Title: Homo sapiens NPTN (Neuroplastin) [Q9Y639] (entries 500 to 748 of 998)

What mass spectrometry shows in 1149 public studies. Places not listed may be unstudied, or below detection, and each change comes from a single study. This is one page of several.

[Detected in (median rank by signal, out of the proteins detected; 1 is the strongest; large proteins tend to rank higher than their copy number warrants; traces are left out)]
medulla oblongata; no. 1800 of 2900 (1 study)
giant cell tumor of bone cells; no. 2900 of 7000 (1 study)
OKF6/TERT1 cells; no. 2200 of 4100 (1 study)
MelJuSo cells; no. 2400 of 5000 (2 studies, 1700 to 3200)
SNU-C5 cells (Homo sapiens with Escherichia coli); no. 3300 of 9100 (1 study)
luminal progenitor cells; no. 2600 of 5800 (1 study)
KG-1 cells; no. 2700 of 6000 (1 study)
epithelial cells; no. 1800 of 2900 (1 study)
head and neck squamous cell carcinoma tumor; no. 3300 of 9200 (1 study)
H226 cells; no. 2000 of 3100 (1 study)
Hs 578T cells; no. 2600 of 5600 (2 studies, 1400 to 3800)
U2OS cells; no. 2700 of 5900 (16 studies, middle half 1400 to 3200)
fibroblastic foci; no. 1800 of 2700 (1 study)
liver; no. 2400 of 4900 (12 studies, middle half 2200 to 2700)
T cells; no. 2500 of 5100 (3 studies, 1700 to 2700)
placental villi (Homo sapiens with Zika virus); no. 2000 of 3200 (1 study)
Ewing sarcoma xenograft tumors (Homo sapiens with Mus musculus); no. 2600 of 5600 (1 study)
UPMM3 cells; no. 2000 of 3200 (1 study)
T47D cells; no. 2900 of 6900 (1 study)
internal thoracic artery endothelial cells; no. 1900 of 3000 (1 study)
COR-L24 cells; no. 3300 of 8500 (1 study)
embryonic stem cells; no. 3200 of 8100 (4 studies, 3100 to 3200)
sputum; no. 1800 of 2600 (1 study)
MNT-1 cells; no. 2700 of 5800 (2 studies, 2400 to 3000)
SD-1 cells; no. 2700 of 5700 (1 study)
MDA-MB-468 cells; no. 2900 of 6700 (3 studies, 2000 to 4000)
endothelial cells; no. 2300 of 4300 (1 study)
EGI-1 cells; no. 2700 of 5800 (1 study)
HFFF-TERT fibroblasts (Homo sapiens with Human betaherpesvirus 5); no. 2800 of 6200 (1 study)
pluripotent stem cells; no. 2700 of 5600 (1 study)
PSN1 cells; no. 3400 of 8900 (1 study)
THP-1 cells (Homo sapiens with Semliki Forest virus); no. 2500 of 4900 (1 study)
melanoma tumor; no. 1900 of 2700 (1 study)
SW480 cells; no. 3000 of 6900 (7 studies, 1500 to 4000)
HUVEC-CS cells; no. 2800 of 5900 (1 study)
HEK293 Flp-In cells; no. 3300 of 8400 (1 study)
neural stem cells; no. 3300 of 8400 (2 studies, 3000 to 3700)
glioblastoma stem cells; no. 2100 of 3400 (1 study)
EOL-1 cells; no. 2800 of 5900 (1 study)
hepatocyte-like cells; no. 2100 of 3300 (1 study)
BT-20 cells; no. 3300 of 8100 (1 study)
cultured cancer cells; no. 3300 of 8300 (1 study)
A549 cells (Homo sapiens with Simian adenovirus Y25 with Severe acute respiratory syndrome coronavirus 2); no. 2900 of 6400 (1 study)
KM12 cells; no. 3000 of 6700 (1 study)
honeycomb cyst airway; no. 2200 of 3500 (1 study)
dermal microvascular endothelial cells; no. 3000 of 6700 (2 studies, 2900 to 3200)
SK-N-BE(2) cells; no. 3000 of 6800 (2 studies, 2500 to 3500)
RKO cells; no. 3100 of 7000 (5 studies, 2600 to 3600)
SiHa cells (Homo sapiens with Human papillomavirus type 16); no. 2300 of 3900 (1 study)
iPSC-derived neuronal cells; no. 3300 of 7600 (1 study)
SNU-C5 cells; no. 3300 of 8000 (1 study)
ovarian carcinoma; no. 2500 of 4400 (1 study)
U1 cells (Homo sapiens with Human immunodeficiency virus 1); no. 3000 of 6400 (1 study)
A673 cells; no. 2900 of 5900 (2 studies, 2100 to 3600)
T24 cells; no. 3300 of 7700 (2 studies, 3000 to 3600)
HSB-2 cells; no. 2200 of 3300 (1 study)
naive pluripotent stem cells; no. 2500 of 4300 (1 study)
RPMI-8226 cells; no. 3000 of 6200 (2 studies, 2600 to 3300)
pancreatic stroma; no. 2800 of 5300 (1 study)
HEL92.1.7 cells; no. 2900 of 5800 (1 study)
hepatocytes; no. 2700 of 5100 (3 studies, 2300 to 3400)
HepAD38 cells; no. 2500 of 4400 (1 study)
AML cells; no. 2900 of 5800 (4 studies, 1900 to 3700)
DLD-1 cells; no. 2600 of 4600 (7 studies, 2000 to 4400)
C3A cells; no. 2300 of 3400 (1 study)
CaOV3 cells; no. 2700 of 5000 (1 study)
KCNR cells; no. 3600 of 8700 (1 study)
peripheral blood leukocytes; no. 2400 of 4100 (1 study)
22Rv1 cells; no. 2800 of 5200 (7 studies, 1100 to 3500)
glioma stem cells; no. 3600 of 8500 (2 studies, 3500 to 3600)
NCI-H2030 cells; no. 2900 of 5600 (2 studies, 2200 to 3600)
Kasumi-1 cells; no. 2800 of 5200 (2 studies, 2300 to 3300)
pelvis bone marrow; no. 2900 of 5500 (1 study)
UT-7 cells; no. 3000 of 5900 (1 study)
ECRF24 cells; no. 2200 of 3300 (1 study)
MM.1S cells; no. 3000 of 5900 (5 studies, 1400 to 5700)
fibroblasts (Homo sapiens with Human betaherpesvirus 5); no. 3200 of 6900 (1 study)
CCRF-CEM cells; no. 2400 of 3600 (1 study)
IGROV1 cells; no. 2800 of 5200 (1 study)
NIH:OVCAR-3 cells; no. 2800 of 4900 (1 study)
SW1463 cells; no. 3700 of 8600 (1 study)
SUM159PT cells; no. 3000 of 5600 (5 studies, 2200 to 3600)
BxPC-3 cells; no. 2300 of 3400 (2 studies)
vertebra bone marrow; no. 2900 of 5400 (1 study)
skeletal muscle; no. 2800 of 4900 (2 studies, 2500 to 3000)
lymphoma cell lines; no. 3800 of 9100 (1 study)
Panc 10.05 cells; no. 2900 of 5500 (1 study)
KARPAS-45 cells; no. 2300 of 3400 (1 study)
TIG-3 cells; no. 3300 of 6700 (1 study)
embryoid bodies; no. 3400 of 7200 (1 study)
MAST109 cells; no. 3700 of 8700 (1 study)
exocrine pancreas parenchyma; no. 3100 of 5900 (1 study)
LOUCY cells; no. 2400 of 3600 (1 study)
TEX cells; no. 3300 of 6800 (1 study)
RS4;11 cells; no. 3100 of 5800 (1 study)
hepatic progenitor cells; no. 2300 of 3400 (1 study)
MEG-01 cells; no. 3500 of 7300 (2 studies, 2300 to 4600)
SET-2 cells; no. 3100 of 5900 (1 study)
cancer cell lines; no. 3400 of 6900 (2 studies, 3200 to 3600)
SKOV3-IP1 cells; no. 3200 of 6300 (1 study)
HFFF2 cells (Homo sapiens with Human betaherpesvirus 5); no. 3400 of 6800 (1 study)
KBM-7 cells; no. 3600 of 7500 (1 study)
A549-hACE2 cells; no. 3400 of 6700 (1 study)
NCI-H292 cells; no. 3200 of 6000 (1 study)
OE33 cells; no. 2500 of 3700 (1 study)
A549-hACE2 cells (Homo sapiens with Severe acute respiratory syndrome coronavirus 2); no. 3400 of 6700 (1 study)
LM2 cells; no. 3600 of 7400 (1 study)
HPAC cells; no. 3300 of 6100 (1 study)
N/TERT keratinocytes; no. 2800 of 4700 (1 study)
soleus muscle; no. 2500 of 3600 (1 study)
mobilized peripheral blood CD34+ cells; no. 3800 of 8300 (1 study)
entorhinal cortex; no. 2900 of 4800 (1 study)
endometrium; no. 2600 of 4000 (1 study)
Burkitt lymphoma tumor; no. 2900 of 4900 (1 study)
OVCAR-8 cells; no. 3300 of 6300 (2 studies, 3200 to 3500)
peripheral blood mononuclear cells; no. 3400 of 6500 (2 studies, 2400 to 4300)
2-cell embryo; no. 3300 of 6100 (1 study)
cervical squamous cell carcinoma cells; no. 3400 of 6300 (1 study)
MUTZ-3 cells; no. 2700 of 4200 (1 study)
neural progenitor cells; no. 3600 of 7300 (3 studies, 3500 to 4900)
ovarian clear cell carcinoma cells; no. 3300 of 6100 (1 study)
SH-SY5Y cells; no. 3900 of 8400 (9 studies, middle half 3300 to 4500)
HFF cells infected with parasites (Toxoplasma gondii with Homo sapiens); no. 2700 of 4000 (1 study)
BT-474 cells; no. 3700 of 7300 (2 studies, 3200 to 4200)
H460 cells; no. 3000 of 4800 (2 studies, 1600 to 4400)
SK-MEL-147 cells; no. 3900 of 8000 (1 study)
brain organoids (Homo sapiens with Oropouche virus); no. 3100 of 5200 (1 study)
KMS-34 cells; no. 3000 of 4700 (1 study)
T-ALL cells; no. 3800 of 7500 (1 study)
OVSAHO cells; no. 3100 of 5000 (1 study)
SK-N-BE(2)-C cells; no. 3000 of 4700 (1 study)
Ramos cells; no. 3700 of 6700 (2 studies, 2700 to 4600)
AML blasts; no. 3400 of 5800 (2 studies, 2800 to 4000)
SW1990 cells; no. 3700 of 7000 (1 study)
BLM cells; no. 3900 of 7700 (1 study)
UM-UC-3 cells; no. 3200 of 5200 (1 study)
fibroblasts (Homo sapiens with Murine respirovirus); no. 3800 of 7300 (1 study)
SW620 cells; no. 3700 of 6800 (3 studies, 2400 to 3900)
memory T cells; no. 3400 of 5500 (1 study)
CA1 region of hippocampus; no. 3300 of 5300 (1 study)
urothelial cells; no. 3900 of 7500 (1 study)
MIA PaCa-2 cells; no. 3600 of 6100 (7 studies, 2300 to 4200)
LS174T cells; no. 3100 of 4700 (2 studies, 2300 to 4000)
skull bone marrow; no. 3000 of 4300 (1 study)
pleura; no. 3400 of 5500 (1 study)
Flp-In 293 cells; no. 4000 of 7700 (1 study)
tonsil; no. 3300 of 5000 (1 study)
MCF7 and T47D cells; no. 4000 of 7400 (1 study)
H1299 cells; no. 3600 of 5900 (2 studies, 2800 to 4400)
T2 cells; no. 3200 of 4700 (1 study)
urothelial cells (Homo sapiens with BK polyomavirus); no. 4100 of 7500 (1 study)
HMy2.C1R cells; no. 4200 of 7700 (1 study)
bone marrow plasma cells; no. 3700 of 5900 (1 study)
neurons; no. 3700 of 5800 (1 study)
colorectal cancer organoids; no. 3900 of 6300 (2 studies, 3700 to 4100)
LNCaP AI cells; no. 4000 of 6700 (1 study)
MOLT-4 cells; no. 3900 of 6100 (1 study)
double-positive cells; no. 3800 of 5800 (1 study)
RC-K8 cells; no. 4400 of 7800 (1 study)
enteroids; no. 4000 of 6300 (1 study)
testis; no. 3900 of 5700 (1 study)
germinal vesicle oocytes; no. 4100 of 6000 (1 study)
K562 cells; no. 4600 of 7300 (11 studies, middle half 3200 to 5000)
GP2d cells; no. 4300 of 6200 (1 study)
D283 Med cells; no. 5400 of 9600 (1 study)
THP-1 macrophages (Homo sapiens with Vaccinia virus); no. 4800 of 7200 (1 study)
MD55A3 cells; no. 5000 of 7700 (1 study)
OCI-Ly1 cells; no. 5100 of 7900 (1 study)
NCI-H929 cells; no. 5500 of 8500 (1 study)
JJN-3 cells; no. 5700 of 8400 (1 study)

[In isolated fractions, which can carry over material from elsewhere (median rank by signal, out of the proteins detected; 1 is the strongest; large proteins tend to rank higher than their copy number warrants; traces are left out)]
T128 cells, cell surface; no. 10 of 2800 (1 study)
A549 cells, early endosomes (Homo sapiens with Influenza A virus); no. 39 of 7400 (1 study)
pancreatic stellate cells, cell surface; no. 31 of 1800 (1 study)
A549 cells, late endosomes (Homo sapiens with Influenza A virus); no. 77 of 7200 (1 study)
N/TERT keratinocytes, cell surface; no. 52 of 2800 (1 study)
REH cells, cell surface; no. 53 of 2300 (1 study)
HFFF-TERT fibroblasts, cell surface; no. 50 of 1900 (2 studies, 32 to 68)
BEL-1 cells, cell surface; no. 67 of 2300 (1 study)
KOPN-8 cells, cell surface; no. 67 of 2100 (1 study)
B-ALL cell lines, cell surface; no. 42 of 750 (1 study)
prefrontal cortex, large extracellular vesicles; no. 54 of 1100 (1 study)
MIA PaCa-2 cells, cell surface; no. 64 of 1300 (1 study)
monocytes, cell surface; no. 41 of 500 (1 study)
B cells, cell surface; no. 36 of 380 (1 study)
brain, extracellular vesicles; no. 92 of 2400 (2 studies, 3 to 180)
SEM cells, cell surface; no. 93 of 2400 (1 study)
ARPE-19 cells, early endosomes; no. 100 of 2600 (1 study)
TOM-1 cells, cell surface; no. 98 of 2300 (1 study)
PANC-1 cells, cell surface; no. 78 of 1400 (1 study)
frontal cortex, extracellular matrix; no. 64 of 900 (1 study)
CD4+ T cells, cell surface; no. 47 of 420 (1 study)
HF-TERT fibroblasts, cell surface (Homo sapiens with human cytomegalovirus); no. 95 of 1700 (1 study)
hippocampus, RIPA buffer extract; no. 150 of 4200 (1 study)
myeloma cell lines, cell surface; no. 71 of 850 (1 study)
THP-1 cells, cell surface; no. 57 of 540 (1 study)
MDA-MB-231 cells, cell surface; no. 33 of 170 (1 study)
RS4;11 cells, cell surface; no. 140 of 2600 (1 study)
B cells, cell surface (Homo sapiens with Human gammaherpesvirus 4); no. 58 of 410 (1 study)
BJAB cells, cell surface; no. 90 of 940 (1 study)
L363 cells, cell surface; no. 160 of 3000 (1 study)
OVCAR-8 cells, cell surface; no. 110 of 1300 (1 study)
EBV B lymphoblastoid cells, cell surface; no. 160 of 2700 (1 study)
PANC-1 cells, extracellular vesicles; no. 160 of 2500 (1 study)
lung, extracellular vesicles; no. 140 of 1800 (1 study)
vascular smooth muscle cells, extracellular vesicles; no. 200 of 3900 (1 study)
prefrontal cortex, small extracellular vesicles; no. 75 of 510 (1 study)
SUP-B15 cells, cell surface; no. 160 of 2300 (1 study)
MRC-5 cells, membranes; no. 180 of 2800 (1 study)
myoblasts, membranes; no. 180 of 3000 (1 study)
SH-SY5Y cells, cell surface; no. 170 of 2300 (1 study)
MM.1S cells, cell surface; no. 190 of 2900 (1 study)
middle frontal gyrus, membranes; no. 150 of 1700 (1 study)
white matter, extracellular vesicles; no. 220 of 3500 (1 study)
BV-173 cells, cell surface; no. 190 of 2500 (1 study)
plasma cells, cell surface; no. 240 of 3500 (1 study)
ARPE-19 cells, extracellular vesicles; no. 170 of 1700 (1 study)
RPMI 8226 cells, cell surface; no. 220 of 2900 (2 studies)
HaCaT cells, cell surface; no. 140 of 1100 (1 study)
AMO-1 cells, cell surface; no. 210 of 2600 (3 studies, 130 to 360)
HEK293T cells, SEC61b-positive ER membrane vesicles; no. 180 of 1700 (1 study)
ascites, extracellular vesicles; no. 240 of 2900 (1 study)
cerebral cortex, synaptoneurosomes; no. 330 of 5400 (1 study)
kidney organoids, cell surface; no. 85 of 350 (1 study)
placental mesenchymal stromal cells, extracellular vesicles; no. 140 of 880 (1 study)
subventricular zone, extracellular matrix; no. 120 of 700 (1 study)
ARH-77 cells, cell surface; no. 240 of 2500 (1 study)
iPSC-derived astrocytes, extracellular vesicles; no. 300 of 3600 (1 study)
retina, RIPA buffer extract; no. 350 of 4600 (1 study)
iPSC-derived astrocytes, extracellular vesicles (Homo sapiens with JC polyomavirus); no. 320 of 3600 (1 study)
DOK cells, migrasomes; no. 260 of 2300 (1 study)
CD138+ myeloma plasma cells, cell surface; no. 120 of 510 (1 study)
trophectoderm stem cells, extracellular vesicles; no. 270 of 2300 (1 study)
glioma cells, extracellular vesicles; no. 180 of 980 (1 study)
ARPE-19 cells, late endosomes; no. 290 of 2400 (1 study)
fibroblasts, mitochondria-enriched membranes; no. 350 of 3100 (1 study)
skin, amyloid fibril extract; no. 280 of 1900 (1 study)
rhabdomyosarcoma cells, membranes; no. 440 of 4500 (1 study)
frontal cortex, aggregate-depleted supernatant; no. 260 of 1500 (1 study)
P493-6 cells, membranes; no. 360 of 2700 (1 study)
angular gyrus, sarkosyl-insoluble fraction; no. 600 of 7500 (1 study)
glioblastoma cells, mitochondria-associated membranes; no. 600 of 7500 (1 study)
MCF10A cells, extracellular vesicles; no. 320 of 2100 (1 study)
HEK293T cells, extracellular vesicles; no. 480 of 4200 (1 study)
frontal cortex, high-speed pellet; no. 260 of 1100 (1 study)
PC-3 cells, extracellular vesicles; no. 250 of 1000 (1 study)
MRC-5 cells, extracellular vesicles; no. 240 of 830 (1 study)
Caco-2 cells, membranes; no. 430 of 2600 (1 study)
Expi293F cells, extracellular vesicles; no. 450 of 2900 (1 study)
fibroblasts, mitochondria; no. 410 of 2300 (1 study)